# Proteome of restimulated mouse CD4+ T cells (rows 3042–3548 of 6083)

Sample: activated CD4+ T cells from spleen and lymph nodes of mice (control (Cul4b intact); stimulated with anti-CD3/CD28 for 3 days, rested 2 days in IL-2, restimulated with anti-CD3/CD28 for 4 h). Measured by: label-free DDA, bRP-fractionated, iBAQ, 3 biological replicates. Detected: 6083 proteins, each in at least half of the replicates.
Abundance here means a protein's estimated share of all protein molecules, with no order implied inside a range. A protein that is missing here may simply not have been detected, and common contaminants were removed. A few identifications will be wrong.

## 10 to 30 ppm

- Abcf3
- Abhd14b
- Abt1
- Acaca
- Acap2
- Acp6
- Acsf2
- Actbl2
- Actr8
- Adar
- Aebp2
- Afg3l2
- Agap2
- Agpat3
- Aldh3a2
- Aldh4a1
- Alg5
- Anapc1
- Anapc5
- Anapc7
- Ankrd10
- Ankrd17
- Ap3d1
- Ap4m1
- Apaf1
- Apmap
- Apobec3
- Aptx
- Araf
- Arhgap17
- Arhgap18
- Arid5a
- Arl14ep
- Atp2b1
- Atp6v0d1
- Aup1
- Bcat1
- Bcl2l1
- Bicd2
- Bloc1s2
- Bloc1s6
- Bnip1
- Bpnt1
- Brd3
- Brd7
- Brox
- Cactin
- Card11
- Carmil2
- Carnmt1
- Casc3
- Castor1
- Cbll1
- Ccl1
- Ccnh
- Ccnk
- Cct6b
- Cd28
- Cd40lg
- Cd9
- Cdc16
- Cdc23
- Cdc42se2
- Cdkn2c
- Cdkn2d
- Cebpz
- Celsr3
- Cetn3
- Champ1
- Chek1
- Chtf8
- Cib1
- Cish
- Clasp2
- Clec2d
- Clk3
- Clp1
- Clpx
- Clybl
- Cnn3
- Coa6
- Cog5
- Cog7
- Commd10
- Commd5
- Commd7
- Commd8
- Comtd1
- Coq6
- Cpt2
- Cr1l
- Crk
- Crocc
- Crot
- Ctc1
- Cul5
- Cwc22
- Cxxc1
- Cyth4
- Cytip
- Daxx
- Dcaf1
- Ddrgk1
- Ddx10
- Ddx20
- Ddx51
- Dennd2d
- Dgcr8
- Dhodh
- Dhps
- Dhx29
- Dhx30
- Dhx8
- Dido1
- Dlg1
- Dmap1
- Dnajc10
- Dph6
- Dpp4
- DSCC1
- Dtd2
- Dusp4
- E2f4
- Ecm1
- Eea1
- Eef1akmt2
- Eeig1
- Elf4
- Elp5
- Eml3
- Endog
- Entpd5
- Ep300
- Epsti1
- Erlin2
- Exoc1
- Exoc3
- Exoc8
- Eya3
- F8a1
- Fam118b
- Fam3c
- Fam81a
- Fbxl8
- Fbxo22
- Fbxo3
- Fbxo6
- Flot1
- Flot2
- Fn3krp
- Fntb
- Fundc2
- Fxr2
- Fxyd5
- Galm
- Galnt7
- Gclc
- Gemin2
- Gemin5
- Gfer
- Gfi1
- Gfm1
- Ggh
- Gigyf2
- Git1
- Gla
- Gmeb1
- Gne
- Gngt2
- Gnl2
- Golga2
- Golga3
- Gosr1
- Gphn
- Gsk3b
- Gskip
- Gtf3c5
- Haus1
- Haus5
- Hax1
- Hdac3
- Helz2
- Herc4
- Higd1a
- Htatip2
- Htra2
- Ifih1
- Igf2bp3
- Il2rg
- Ilvbl
- Inpp5b
- Ints11
- Ints12
- Ints4
- Ints5
- Ints6
- Iscu
- Isg20l2
- Itga6
- Itgb1bp1
- Itpr2
- Ivns1abp
- Izumo1r
- Kdm2a
- Kdm3b
- Keap1
- Khdc4
- Kif20a
- Kin
- Kpna6
- Krr1
- Larp4
- Las1l
- Ldah
- Ldb1
- Leo1
- Letm1
- Lgalsl
- Lhpp
- Lipa
- Lmf2
- Lnpep
- Lrch1
- Lsg1
- Lta
- Ltb
- Macf1
- Madd
- Maea
- Magt1
- Man2b2
- Man2c1
- Map4k2
- Map6
- Map7d1
- Mapk9
- Mapkapk3
- Mapkapk5
- Marcks
- Marcksl1
- Mcee
- Mcl1
- Med10
- Med11
- Med17
- Med29
- Med4
- Med6
- Mettl16
- Mier1
- Mis12
- Mllt3
- Mlst8
- Mmab
- Mob2
- Mpi
- Mrgbp
- Mrpl4
- Mrpl48
- Mrpl55
- Mrpl57
- Mrps10
- Mrps18a
- Mrps18c
- Mrps33
- Mt3
- Myo1c
- Myo5a
- Mzt1
- Mzt2
- Naa20
- Naa25
- Nars2
- Nat2
- Nbn
- Ncln
- Ncoa3
- Ndc80
- Ndufa11
- Ndufaf4
- Nelfcd
- Nemf
- Nfkbid
- Nfs1
- Nkap/Nkapl
- Nln
- Nmt2
- Nomo1
- Nprl3
- Nqo2
- Nr2c2ap
- Nsd2
- Nsl1
- Nsmce3
- Nsun5
- Nudt4
- Nuf2
- Nufip2
- Numb
- Nup188
- Odf2l
- Orc1
- Otud6b
- Otulin
- Paip1
- Parp2
- Paxbp1
- Pcid2
- Pcyt1a
- Pdcd2
- Pdhx
- Pdlim5
- Pdxp
- Pdzd11
- Pet117
- Pex14
- Pgghg
- Phax
- Pitpnc1
- Plaat3
- Plbd2
- Plcl2
- Plek
- Plekho2
- Plgrkt
- Plk1
- Pnpo
- Polb
- Polr1e
- Polr1g
- Pou2f1
- Ppan
- Ppcs
- Pphln1
- Ppp1r10
- Prcp
- Preb
- Prkag1
- Prkcd
- Prkra
- Prrc2a
- Psd4
- Pum1
- Q8C5K5 (Uncharacterized protein CXorf38 homolog)
- Q8WUR0 (Protein C19orf12 homolog)
- Q922M7 (Ashwin)
- Qtrt2
- Rab11fip1
- Rab27a
- Rab5a
- Rabepk
- Rabgap1l
- Rabggta
- Racgap1
- Rad51
- Rad51ap1
- Rbbp6
- Rbck1
- Rbm28
- Rbm33
- Rchy1
- Rhof
- Ric8a
- Rif1
- Riok1
- Rmdn3
- Rpain
- Rprd2
- Rps6ka5
- Rraga/Rragb
- Rragc/Rragd
- Samm50
- Sars2
- Sbf1
- Sbno1
- Scfd2
- Scpep1
- Sde2
- Sec24a
- Senp1
- Setd6
- Sgf29
- Shc1
- Shcbp1
- Shoc2
- Sigirr
- Sike1
- Sirt2
- Sirt7
- Sit1
- Slc16a1
- Slc25a10
- Slc44a2
- Smarcd1
- Smc5
- Snip1
- Snx27
- Spag9
- Sptlc1
- Srbd1
- Stam2
- Stat2
- Steep1
- Strbp
- Stt3a
- Stt3b
- Stx12
- Stx4
- Stx7
- Stxbp3
- Suds3
- Sugp1
- Sumf2
- Suox
- Supt7l
- Surf2
- Syne3
- Synj2bp
- Taf6
- Taf9
- Tamm41
- Tbc1d1
- Tbc1d17
- Tdp2
- Tesc
- Tex10
- Thap11
- Timeless
- Timm29
- Tipin
- Tk1
- Tle3
- Tm9sf2
- Tmco1
- Tmed3
- Tmem11
- Tmem167a
- Tnfrsf4
- Tnip1
- Tnpo2
- Tor1a
- Tor1aip1
- Tor1aip2
- Tor2a
- Tox4
- Tpm1
- Trac
- Trafd1
- Trappc2l
- Trappc4
- Triap1
- Trim16
- Trim21
- Trim30a
- Trim33
- Trim34a
- Trim56
- Trmt1l
- Trmt6
- Tsen34
- Ttc4
- Ttpal
- Tubb6
- Tut1
- Txnl4a
- U2af1l4
- Ube2d1
- Ube2l6
- Ube4b
- Ublcp1
- Ubp1
- Ubr5
- Ufsp2
- Ugdh
- Uqcc2
- Uri1
- Usf1
- Usp19
- Utp25
- Utp6
- Vac14
- Vcpip1
- Vps26a
- Vps26c
- Vps28
- Vps33b
- Vps37b
- Vps45
- Vps4a
- Vti1b
- Wdr4
- Wdr46
- Wdr48
- Wdr55
- Wdr70
- Wdr73
- Xpo5
- Yju2
- Zc3h13
- Zfand6
- Zfp36
- Zfpl1
- Zmiz1
- Znf281
- Znf638
- Znf740
- Zwilch